== APZ42_024489 – Eukaryotic translation initiation factor 3 subunit D in Daphnia magna ==

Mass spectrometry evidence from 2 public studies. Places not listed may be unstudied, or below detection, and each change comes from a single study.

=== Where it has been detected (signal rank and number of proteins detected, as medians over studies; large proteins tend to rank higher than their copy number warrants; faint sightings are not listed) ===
• gut [rank 900 of 5000 (1 study)]
• whole organism [rank 800 of 2300 (1 study)]
• whole body [rank 1200 of 4400 (1 study)]